Title: SCO6224 – Secreted protein in Streptomyces coelicolor

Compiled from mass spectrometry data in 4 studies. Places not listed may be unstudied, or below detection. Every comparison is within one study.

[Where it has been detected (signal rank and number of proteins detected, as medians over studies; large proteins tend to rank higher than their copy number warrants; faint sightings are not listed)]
* cultured cells	#1100 of 1800 (2 studies, 970 to 1200)

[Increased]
* wblC deletion vs wild type, both treated with tetracycline [70S ribosome fractions from Streptomyces coelicolor A3(2) wblC deletion mutant cells vs 70S ribosome fractions from wild-type Streptomyces coelicolor A3(2) cells]: 2.2x (n=4)

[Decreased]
* strain 2H1A vs wild type [Streptomyces coelicolor colonies grown on SFM agar]: 1.9x (n=3)
* strain 8H1B vs wild type [Streptomyces coelicolor colonies grown on SFM agar]: 1.7x (n=3)
* strain 9H1B vs wild type [Streptomyces coelicolor colonies grown on SFM agar]: 1.9x (n=3)